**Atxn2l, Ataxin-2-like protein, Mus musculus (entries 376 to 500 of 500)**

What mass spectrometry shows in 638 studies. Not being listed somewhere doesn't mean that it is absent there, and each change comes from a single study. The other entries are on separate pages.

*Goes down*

  mini-gut organoids grown from mouse Lgr5+ intestinal stem cells in Matrigel | differentiated enterocyte-like state (Wnt inhibition with IWP-2) vs crypt-like state (Wnt stimulation with CHIR99021) | 1.5-fold (n=3)
  mini-gut organoids grown in Matrigel from mouse Lgr5+ intestinal stem cells | differentiated (Wnt inhibition, IWP-2) vs crypt-like (Wnt stimulation, CHIR99021) | 1.5-fold (n=3)
  kidney of C57BL/6J mice | 4 weeks vs 1 week of age | 1.6-fold (n=10)
  late 2-cell embryos of B6D2F1 mice vs late 1-cell embryos of B6D2F1 mice | late 2-cell embryos vs late 1-cell embryos | 1.9-fold (n=2)
  mouse oocytes and preimplantation embryos | late 2-cell embryo vs late 1-cell embryo | 2.1-fold (n=3)
  oocytes isolated from mouse ovaries | postnatal day 15 vs day 10 | 2.6-fold (n=6)
  testis of 11-month-old male mice | human aromatase overexpression (AROM+) vs wild type | 1.5-fold (n=3)
  testes of adult mice | Mov10l1 conditional knockout vs littermate control | 1.5-fold (n=5)

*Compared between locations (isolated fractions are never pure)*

  Mus musculus | isolated brain endothelial cells vs full brain tissue | 1.8-fold lower (n=4)
  Mus musculus | distal vs proximal colon epithelium | 1.6-fold lower (n=4)
  Mus musculus | dorsal spinal cord vs dorsal root ganglia | 2-fold lower (n=6)
  Mus musculus | kidney vs brain | 1.4-fold lower (n=2)
  Mus musculus | liver vs brain | 1.3-fold lower (n=2)
  mouse neural stem cells | nucleus vs whole cell input | 2.5-fold lower (n=4)
  mouse neural stem cells | nucleus vs cytosol | 3.6-fold lower (n=4)
  Mus musculus | sorted mast cells vs total peritoneal exudate cells | 1.6-fold lower (n=6)
  Mus musculus T-cell blasts | exosomes vs parental cell lysate | 6.1-fold lower (n=3)
  Mus musculus T-cell blasts | TIS vs parental cell lysate | 24-fold lower (n=3)
  Mus musculus T-cell blasts | CD8+ vs CD4+ T-cell blast lysate | 2.1-fold higher (n=3)
  Mus musculus | thymus vs spleen | 2-fold higher (n=3)

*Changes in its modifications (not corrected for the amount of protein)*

  S109 phosphorylation (Q7TQH0): 3T3-L1 adipocytes differentiated in culture from fibroblasts | insulin stimulation vs no insulin, both untreated | 2-fold higher (n=4)
  S109 phosphorylation (Q7TQH0): mouse 3T3-L1 adipocytes differentiated in culture | insulin (100 nM, 10 min) vs no insulin, in control cells | 1.7-fold higher (n=6)
  S109 phosphorylation (Q7TQH0): mouse 3T3-L1 adipocytes differentiated in culture | insulin (100 nM, 10 min) vs no insulin, in dexamethasone-treated cells | 1.6-fold higher (n=4)
  S109 phosphorylation (Q7TQH0): mouse 3T3-L1 adipocytes differentiated in culture | insulin (100 nM, 10 min) vs no insulin, in MPQ-treated cells | 1.8-fold higher (n=4)
  S109 phosphorylation (Q7TQH0): mouse 3T3-L1 adipocytes differentiated in culture | chronic insulin vs untreated, both insulin-stimulated | 1.7-fold higher (n=4); this study has 2 more such comparisons
  S109 phosphorylation (Q7TQH0): mouse Ba/F3 pro-B cells expressing JAK2 | ruxolitinib and EPO vs EPO alone, wild-type JAK2 | quantified only in WT EPO (n=4)
  S109 phosphorylation (Q7TQH0): mouse Ba/F3 pro-B cells expressing JAK2 V617F | Ybx1 shRNA knockdown vs non-targeting shRNA | 2.2-fold lower (n=4)
  S109 phosphorylation (Q7TQH0): mouse Ba/F3 cells expressing FLT3-ITD with the insertion in the juxtamembrane domain | quizartinib (24 h) vs untreated | 3.7-fold lower (n=4)
  S109 phosphorylation (Q7TQH0): mouse Ba/F3 cells expressing FLT3-ITD with the insertion in the tyrosine kinase domain | quizartinib (24 h) vs untreated | 5.2-fold lower (n=4)
  S109 phosphorylation (Q7TQH0): mouse embryonic stem cells (E14TG2a) differentiated towards epiblast-like cells | 1 h of epiblast-like cell induction vs untreated | 5.2-fold higher (n=4)
  S109 phosphorylation (Q7TQH0): mouse embryonic stem cells (E14TG2a) differentiated towards epiblast-like cells | 72 h of epiblast-like cell induction vs untreated | 2.5-fold higher (n=4)
  S109 phosphorylation (Q7TQH0): Erk1-knockout, Erk2-null mouse embryonic stem cells expressing analogue-sensitive Erk2 Q103A and inducible cRAF-ErT2 | 4OHT induction of cRAF-ErT2 (2 h) vs non-induced, both with DMSO | 2.1-fold higher (n=3)
  S109 phosphorylation (Q7TQH0): hippocampus of adult male C57BL/6N mice | pilocarpine-induced status epilepticus vs mock treatment, both 4 h after, diazepam given to both | 1.3-fold higher (n=4)
  S109 phosphorylation (Q7TQH0): hippocampus of adult male C57BL/6N mice | pilocarpine-induced status epilepticus vs mock treatment, both 24 h after, diazepam given to both | 1.4-fold higher (n=4)
  S109 phosphorylation (Q7TQH0): mouse NMuMG mammary epithelial cells stably expressing the indicated construct | Fgfr2 lacking exon 18 overexpression vs GFP | 1.6-fold higher (n=4)
  S166 phosphorylation (Q7TQH0): hippocampus of adult male C57BL/6N mice | pilocarpine-induced status epilepticus vs mock treatment, both 4 h after, diazepam given to both | 1.7-fold higher (n=4)
  S27 phosphorylation (Q7TQH0): mouse NMuMG mammary epithelial cells stably expressing the indicated construct | Fgfr2 lacking exon 18 vs full-length Fgfr2 | quantified only in Fgfr2-FL (n=4)
  S304 phosphorylation (Q7TQH0): mouse embryonic stem cells grown in SILAC medium | etoposide (0.5 µM, 4 h) vs untreated | 4.8-fold lower (n=2)
  S304 phosphorylation (Q7TQH0): mouse NIH3T3 cell clones stably expressing human Erk1 | day 3 vs day 1 after plating, wild-type Erk1 | 3-fold lower (n=3)
  S304 phosphorylation (Q7TQH0): mouse NIH3T3 cell clones stably expressing human Erk1 | day 3 vs day 1 after plating, Erk1 R84H | 3.1-fold lower (n=3)
  S32 phosphorylation (Q7TQH0): mouse 3T3-L1 adipocytes differentiated in culture | dexamethasone vs untreated, both insulin-stimulated | 2.8-fold higher (n=4)
  S333 phosphorylation (Q7TQH0): hippocampus of adult male C57BL/6N mice | pilocarpine-induced status epilepticus vs mock treatment, both 4 h after, diazepam given to both | 1.4-fold lower (n=4)
  S333 phosphorylation (Q7TQH0): quiescent primary lung fibroblasts from mice, grown to confluence in culture | 450 mOsm/l medium vs 350 mOsm/l control, both at 37 °C | 1.7-fold lower (n=2)
  S333 phosphorylation (Q7TQH0): quiescent primary lung fibroblasts from mice, grown to confluence in culture | 32 °C vs 37 °C, both in 350 mOsm/l medium | 1.7-fold lower (n=2)
  S337 phosphorylation (Q7TQH0): mouse 3T3-L1 adipocytes differentiated in culture | chronic insulin vs untreated, both insulin-stimulated | 2.4-fold higher (n=4)
  S337 phosphorylation (Q7TQH0): mouse Ba/F3 pro-B cells expressing JAK2 | JAK2 V617F vs wild-type JAK2, both untreated | 2.1-fold lower (n=4)
  S337 phosphorylation (Q7TQH0): mouse Ba/F3 pro-B cells expressing JAK2 | EPO vs untreated, wild-type JAK2 | 1.5-fold lower (n=4)
  S337 phosphorylation (Q7TQH0): Erk1-knockout, Erk2-null mouse embryonic stem cells expressing analogue-sensitive Erk2 Q103A and inducible cRAF-ErT2 | 1-NM-PP1 vs DMSO pretreatment, both with 4OHT induction | 1.4-fold higher (n=3)
  S337 phosphorylation (Q7TQH0): cultured hippocampal neurons from mouse embryos (DIV21) | high KCl (56 mM, 5 min) vs low KCl (5.6 mM, 5 min) | 1.7-fold lower (n=4)
  S337 phosphorylation (Q7TQH0): mouse NIH3T3 cell clones stably expressing human Erk1 | day 3 vs day 1 after plating, Erk1 R84H | 2.8-fold lower (n=3)
  S342 phosphorylation (Q7TQH0): hippocampus of adult male C57BL/6N mice | pilocarpine-induced status epilepticus vs mock treatment, both 4 h after, diazepam given to both | 1.5-fold lower (n=4)
  S388 phosphorylation (Q7TQH0): ULK1/ULK2 double knockout mouse embryonic fibroblasts | HBSS starvation (1 h) vs fed DMEM, in ULK1-re-expressing cells | 2.5-fold lower (n=5)
  S389 phosphorylation (Q7TQH0): mouse 3T3-L1 adipocytes differentiated in culture | LY2090314 (100 nM, 20 min) vs DMSO | 2.1-fold higher (n=4)
  S389 phosphorylation (Q7TQH0): cultured hippocampal neurons from mouse embryos (DIV21) | high KCl (56 mM, 5 min) vs low KCl (5.6 mM, 5 min) | 1.5-fold lower (n=4)
  S389 phosphorylation (Q7TQH0): quiescent primary lung fibroblasts from mice, grown to confluence in culture | 32 °C vs 37 °C, both in 350 mOsm/l medium | 1.7-fold lower (n=2)
  S389 phosphorylation (Q7TQH0): mouse NMuMG mammary epithelial cells stably expressing the indicated construct | Fgfr2 lacking exon 18 overexpression vs GFP | 2-fold higher (n=4)
  S389 phosphorylation (Q7TQH0): mouse NMuMG mammary epithelial cells stably expressing the indicated construct | Fgfr2 lacking exon 18 vs full-length Fgfr2 | 2.2-fold higher (n=4)
  S407 phosphorylation (Q7TQH0): hippocampus of adult male C57BL/6N mice | pilocarpine-induced status epilepticus vs mock treatment, both 4 h after, diazepam given to both | 1.3-fold lower (n=4)
  S422 phosphorylation (Q7TQH0): mouse embryonic stem cells grown in SILAC medium | etoposide (0.5 µM, 4 h) vs untreated | 3.2-fold lower (n=2)
  S422 phosphorylation (Q7TQH0): quiescent primary lung fibroblasts from mice, grown to confluence in culture | 32 °C vs 37 °C, both in 350 mOsm/l medium | 1.4-fold lower (n=2)
  S422 phosphorylation (Q7TQH0): mouse NMuMG mammary epithelial cells stably expressing the indicated construct | Fgfr2 lacking exon 18 vs full-length Fgfr2 | 1.9-fold higher (n=4)
  S453 phosphorylation (Q7TQH0): 3T3-L1 adipocytes differentiated in culture from fibroblasts | insulin stimulation vs no insulin, both untreated | 2.6-fold higher (n=4)
  S453 phosphorylation (Q7TQH0): mouse Ba/F3 pro-B cells expressing JAK2 | ruxolitinib and EPO vs EPO alone, wild-type JAK2 | 3.3-fold lower (n=4)
  S453 phosphorylation (Q7TQH0): Erk1-knockout, Erk2-null mouse embryonic stem cells expressing analogue-sensitive Erk2 Q103A and inducible cRAF-ErT2 | 4OHT induction of cRAF-ErT2 (2 h) vs non-induced, both with DMSO | 1.7-fold higher (n=3)
  S453 phosphorylation (Q7TQH0): cultured hippocampal neurons from mouse embryos (DIV21) | high KCl (56 mM, 5 min) vs low KCl (5.6 mM, 5 min) | 1.5-fold lower (n=4)
  S453 phosphorylation (Q7TQH0): mouse NIH3T3 cell clones stably expressing human Erk1 | BVD-523 vs no inhibitor, wild-type Erk1, day 3 | 2.9-fold lower (n=3)
  S453 phosphorylation (Q7TQH0): mouse NMuMG mammary epithelial cells stably expressing the indicated construct | Fgfr2 lacking exon 18 overexpression vs GFP | 1.6-fold higher (n=4)
  S494 phosphorylation (Q7TQH0): mouse Ba/F3 pro-B cells expressing JAK2 V617F | MEK inhibitor vs DMSO | 3-fold lower (n=4)
  S496 phosphorylation (Q7TQH0): mouse Ba/F3 pro-B cells expressing JAK2 | JAK2 V617F vs wild-type JAK2, both untreated | 1.8-fold higher (n=4)
  S496 phosphorylation (Q7TQH0): mouse Ba/F3 pro-B cells expressing JAK2 V617F | MEK inhibitor vs DMSO | 2.6-fold lower (n=4)
  S496 phosphorylation (Q7TQH0): mouse Ba/F3 cells expressing FLT3-ITD with the insertion in the juxtamembrane domain | quizartinib (24 h) vs untreated | 6.3-fold lower (n=4)
  S499 phosphorylation (Q7TQH0): mouse Ba/F3 pro-B cells expressing JAK2 | JAK2 V617F vs wild-type JAK2, both untreated | 2.2-fold higher (n=4)
  S499 phosphorylation (Q7TQH0): mouse Ba/F3 cells expressing FLT3-ITD with the insertion in the juxtamembrane domain | quizartinib (24 h) vs untreated | 2.5-fold lower (n=4)
  S499 phosphorylation (Q7TQH0): mouse Ba/F3 cells expressing FLT3-ITD with the insertion in the tyrosine kinase domain | quizartinib (24 h) vs untreated | 3.1-fold lower (n=4)
  S499 phosphorylation (Q7TQH0): cultured hippocampal neurons from mouse embryos (DIV21) | high KCl (56 mM, 5 min) vs low KCl (5.6 mM, 5 min) | 1.4-fold lower (n=4)
  S499 phosphorylation (Q7TQH0): mouse NMuMG mammary epithelial cells stably expressing the indicated construct | Fgfr2 lacking exon 18 overexpression vs GFP | 1.7-fold higher (n=4)
  S503 phosphorylation (Q7TQH0): mouse 3T3-L1 adipocytes differentiated in culture | insulin (100 nM, 10 min) vs no insulin, in dexamethasone-treated cells | 4.9-fold lower (n=4)
  S503 phosphorylation (Q7TQH0): mouse 3T3-L1 adipocytes differentiated in culture | dexamethasone vs untreated, both unstimulated | 2.9-fold higher (n=4)
  S503 phosphorylation (Q7TQH0): ULK1/ULK2 double knockout mouse embryonic fibroblasts | HBSS starvation (1 h) vs fed DMEM, in ULK1-re-expressing cells | 1.6-fold higher (n=5)
  S503 phosphorylation (Q7TQH0): isolated pancreatic islets of mice | norepinephrine (30 min) vs untreated | 1.6-fold lower (n=3)
  S560 phosphorylation (Q7TQH0): mouse embryonic stem cells (E14TG2a) differentiated towards epiblast-like cells | 1 h of epiblast-like cell induction vs untreated | 4.2-fold lower (n=4)
  S561 phosphorylation (Q7TQH0): mouse embryonic stem cells (E14TG2a) differentiated towards epiblast-like cells | 1 h of epiblast-like cell induction vs untreated | 4.1-fold lower (n=4)
  S561 phosphorylation (Q7TQH0): mouse embryonic stem cells (E14TG2a) differentiated towards epiblast-like cells | 72 h of epiblast-like cell induction vs untreated | quantified only in 0 min (n=4)
  S562 phosphorylation (Q7TQH0): mouse 3T3-L1 adipocytes differentiated in culture | chronic insulin vs untreated, both insulin-stimulated | 1.7-fold higher (n=4)
  S562 phosphorylation (Q7TQH0): mouse Ba/F3 pro-B cells expressing JAK2 | JAK2 V617F vs wild-type JAK2, both untreated | quantified only in WT untreated (n=4)
  S562 phosphorylation (Q7TQH0): mouse embryonic stem cells (E14TG2a) differentiated towards epiblast-like cells | 72 h of epiblast-like cell induction vs untreated | 3.8-fold lower (n=4)
  S562 phosphorylation (Q7TQH0): mouse embryonic stem cells grown in SILAC medium | etoposide (0.5 µM, 4 h) vs untreated | 1.6-fold lower (n=2)
  S562 phosphorylation (Q7TQH0): hippocampus of adult male C57BL/6N mice | pilocarpine-induced status epilepticus vs mock treatment, both 4 h after, diazepam given to both | 1.4-fold higher (n=4)
  S597 phosphorylation (Q7TQH0): mouse 3T3-L1 adipocytes differentiated in culture | chronic insulin vs untreated, both insulin-stimulated | 1.7-fold higher (n=4)
  S597 phosphorylation (Q7TQH0): mouse 3T3-L1 adipocytes differentiated in culture | TNF vs untreated, both unstimulated | 1.5-fold higher (n=4)
  S597 phosphorylation (Q7TQH0): mouse Ba/F3 cells expressing FLT3-ITD with the insertion in the juxtamembrane domain | quizartinib (24 h) vs untreated | 2.1-fold lower (n=4)
  S597 phosphorylation (Q7TQH0): striatum of mice | low dose SKF vs vehicle | 17-fold higher (n=4)
  S633 phosphorylation (Q7TQH0): mouse Ba/F3 pro-B cells expressing JAK2 | EPO vs untreated, wild-type JAK2 | quantified only in WT EPO (n=4)
  S633 phosphorylation (Q7TQH0): mouse Ba/F3 pro-B cells expressing JAK2 | ruxolitinib and EPO vs EPO alone, wild-type JAK2 | quantified only in WT EPO (n=4)
  S633 phosphorylation (Q7TQH0): mouse embryonic stem cells (E14TG2a) differentiated towards epiblast-like cells | 72 h of epiblast-like cell induction vs untreated | 2.4-fold higher (n=4)
  S633 and/or T635 phosphorylation (Q7TQH0): mouse 3T3-L1 adipocytes differentiated in culture | LY2090314 (100 nM, 20 min) vs DMSO | 2-fold lower (n=4)
  S683 phosphorylation (Q7TQH0): 3T3-L1 adipocytes differentiated in culture from fibroblasts | insulin stimulation vs no insulin, both untreated | 2.6-fold lower (n=4)
  S683 phosphorylation (Q7TQH0): mouse 3T3-L1 adipocytes differentiated in culture | insulin (100 nM, 10 min) vs no insulin, in control cells | 1.9-fold lower (n=6)
  S683 phosphorylation (Q7TQH0): mouse 3T3-L1 adipocytes differentiated in culture | insulin (100 nM, 10 min) vs no insulin, in TNF-treated cells | 2-fold lower (n=4)
  S683 phosphorylation (Q7TQH0): mouse 3T3-L1 adipocytes differentiated in culture | insulin (100 nM, 10 min) vs no insulin, in MPQ-treated cells | 1.7-fold lower (n=4)
  S683 phosphorylation (Q7TQH0): mouse 3T3-L1 adipocytes differentiated in culture | chronic insulin vs untreated, both insulin-stimulated | 2.3-fold higher (n=4)
  S683 phosphorylation (Q7TQH0): mouse embryonic stem cells (E14TG2a) differentiated towards epiblast-like cells | 6 h of epiblast-like cell induction vs untreated | 12-fold higher (n=4)
  S683 phosphorylation (Q7TQH0): mouse embryonic stem cells (E14TG2a) differentiated towards epiblast-like cells | 24 h of epiblast-like cell induction vs untreated | 11-fold higher (n=4)
  S683 phosphorylation (Q7TQH0): mouse embryonic stem cells (E14TG2a) differentiated towards epiblast-like cells | 72 h of epiblast-like cell induction vs untreated | 8.4-fold higher (n=4)
  S683 phosphorylation (Q7TQH0): mouse NIH3T3 cell clones stably expressing human Erk1 | day 3 vs day 1 after plating, Erk1 R84H | 4.8-fold lower (n=3)
  S683 phosphorylation (Q7TQH0): mouse NIH3T3 cell clones stably expressing human Erk1 | BVD-523 vs no inhibitor, Erk1 R84S, day 3 | 3.8-fold lower (n=3)
  S687 phosphorylation (Q7TQH0): mouse 3T3-L1 adipocytes differentiated in culture | LY2090314 (100 nM, 20 min) vs DMSO | 5.8-fold lower (n=4)
  S687 phosphorylation (Q7TQH0): mouse 3T3-L1 adipocytes differentiated in culture | insulin (100 nM, 10 min) vs no insulin, in control cells | 1.6-fold higher (n=6)
  S687 phosphorylation (Q7TQH0): mouse 3T3-L1 adipocytes differentiated in culture | insulin (100 nM, 10 min) vs no insulin, in MPQ-treated cells | 2.1-fold higher (n=4)
  S687 phosphorylation (Q7TQH0): quiescent primary lung fibroblasts from mice, grown to confluence in culture | 32 °C vs 37 °C, both in 350 mOsm/l medium | 2-fold lower (n=2)
  T505 phosphorylation (Q7TQH0): mouse Ba/F3 pro-B cells expressing JAK2 | EPO vs untreated, wild-type JAK2 | 1.9-fold higher (n=4)
  T505 phosphorylation (Q7TQH0): mouse Ba/F3 pro-B cells expressing JAK2 | ruxolitinib and EPO vs EPO alone, wild-type JAK2 | 2.7-fold lower (n=4)
  T505 phosphorylation (Q7TQH0): mouse Ba/F3 pro-B cells expressing JAK2 V617F | Ybx1 shRNA knockdown vs non-targeting shRNA | 1.7-fold lower (n=4)
  T505 phosphorylation (Q7TQH0): mouse Ba/F3 cells expressing FLT3-ITD with the insertion in the juxtamembrane domain | quizartinib (24 h) vs untreated | 2.5-fold lower (n=4)
  T505 phosphorylation (Q7TQH0): mouse Ba/F3 cells expressing FLT3-ITD with the insertion in the tyrosine kinase domain | quizartinib (24 h) vs untreated | 2.5-fold lower (n=4)
  T505 phosphorylation (Q7TQH0): mouse embryonic stem cells (E14TG2a) differentiated towards epiblast-like cells | 1 h of epiblast-like cell induction vs untreated | 3.9-fold higher (n=4)
  T505 phosphorylation (Q7TQH0): Erk1-knockout, Erk2-null mouse embryonic stem cells expressing analogue-sensitive Erk2 Q103A and inducible cRAF-ErT2 | 4OHT induction of cRAF-ErT2 (2 h) vs non-induced, both with DMSO | 2.8-fold higher (n=3)
  T505 phosphorylation (Q7TQH0): Erk1-knockout, Erk2-null mouse embryonic stem cells expressing analogue-sensitive Erk2 Q103A and inducible cRAF-ErT2 | 1-NM-PP1 vs DMSO pretreatment, both with 4OHT induction | 3.4-fold lower (n=3)
  T505 phosphorylation (Q7TQH0): mouse mammary tumour cells with a conditional p38a (Mapk14) allele, SILAC-labelled cultures, phosphopeptide-enriched | p38a deletion (4-hydroxytamoxifen) vs ethanol vehicle | 2.2-fold higher (n=7)
  T505 phosphorylation (Q7TQH0): mouse NMuMG mammary epithelial cells stably expressing the indicated construct | Fgfr2 lacking exon 18 vs full-length Fgfr2 | 1.6-fold higher (n=4)
  T635 phosphorylation (Q7TQH0): mouse embryonic stem cells (E14TG2a) differentiated towards epiblast-like cells | 72 h of epiblast-like cell induction vs untreated | 3.8-fold higher (n=4)
  T684 phosphorylation (Q7TQH0): cultured hippocampal neurons from mouse embryos (DIV21) | high KCl (56 mM, 5 min) vs low KCl (5.6 mM, 5 min) | 2.8-fold lower (n=4)
  T684 phosphorylation (Q7TQH0): hippocampus of adult male C57BL/6N mice | pilocarpine-induced status epilepticus vs mock treatment, both 4 h after, diazepam given to both | 1.5-fold higher (n=4)
  T684 phosphorylation (Q7TQH0): hippocampus of adult male C57BL/6N mice | pilocarpine-induced status epilepticus vs mock treatment, both 24 h after, diazepam given to both | 1.7-fold higher (n=4)
  T684 phosphorylation (Q7TQH0): quiescent primary lung fibroblasts from mice, grown to confluence in culture | 32 °C vs 37 °C, both in 350 mOsm/l medium | 2.7-fold lower (n=2)